# HIR4 (Hypersensitive-induced response protein 4) in Arabidopsis thaliana

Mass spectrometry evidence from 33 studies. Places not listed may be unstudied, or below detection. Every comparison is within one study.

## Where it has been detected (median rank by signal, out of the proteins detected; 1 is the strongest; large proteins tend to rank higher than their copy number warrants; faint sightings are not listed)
- seed  no. 570 of 7800 (1 study)
- embryo  no. 840 of 1900 (1 study)
- dry seed  no. 1200 of 2800 (1 study)
- root  no. 1900 of 6600 (5 studies, 900 to 2900)
- cell suspension culture  no. 1600 of 4800 (1 study)
- leaf  no. 1800 of 3200 (2 studies, 1700 to 1800)
- seedling  no. 2500 of 5400 (7 studies, 1300 to 4200)
- leaf epidermis  no. 2200 of 3700 (1 study)
- leaf epidermis (Arabidopsis thaliana with Fusarium graminearum)  no. 2200 of 3600 (1 study)
- whole plant  no. 2500 of 4500 (4 studies, 2400 to 5700)
- shoot  no. 3000 of 6000 (3 studies, 1300 to 3200)

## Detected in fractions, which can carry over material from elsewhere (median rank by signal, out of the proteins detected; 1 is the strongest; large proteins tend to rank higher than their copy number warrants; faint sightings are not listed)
- cultured cells, clathrin-coated vesicles  no. 130 of 3400 (1 study)
- leaf, lipid droplets  no. 33 of 140 (1 study)
- root, plasma membrane  no. 270 of 4800 (1 study)
- leaf, membranes  no. 450 of 2000 (2 studies, 160 to 740)
- seed, polysomes  no. 830 of 5300 (1 study)
- leaf, cell wall  no. 560 of 2300 (1 study)
- inflorescence, nuclei-enriched extract  no. 740 of 3200 (1 study)
- seed, monosomes  no. 1400 of 6300 (1 study)

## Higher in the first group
- leaves of 28-day-old Arabidopsis thaliana plants; pNHP1 line vs wild type: 2.1-fold (n=3)
- leaves of 28-day-old Arabidopsis thaliana plants; pNHP2 line vs wild type: 2.3-fold (n=3)
- seeds of Arabidopsis thaliana accession Cvi-0 vs seeds of Arabidopsis thaliana accession Col-0; Cvi-0 vs Col-0, imbibed seeds, monosomal fraction: 4.8-fold (n=3)
- seeds of Arabidopsis thaliana accession Cvi-0 vs seeds of Arabidopsis thaliana accession Col-0; Cvi-0 vs Col-0, imbibed seeds, polysomal fraction: 2.1-fold (n=3)

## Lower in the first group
- seeds of Arabidopsis thaliana accession Col-0; imbibed (48 h) vs after-ripened seeds, monosomal fraction: 3-fold (n=3)
- whole seedlings of Arabidopsis thaliana Col-0 grown 3 days in the dark; 72 h white light vs 0 h (etiolated): 14-fold (n=3)
- whole seedlings of Arabidopsis thaliana Col-0 grown 3 days in the dark; 96 h white light vs 0 h (etiolated): 4.8-fold (n=3)
- seedlings of Arabidopsis thaliana Col-0; 150 mM NaCl for 2 days vs untreated, in Col-0: 2.5-fold (n=3)

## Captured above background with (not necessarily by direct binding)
- streptavidin pull-downs from roots of Arabidopsis thaliana seedlings fed biotin; CASP1-TurboID vs cytosolic TurboID: 6.4-fold (n=3)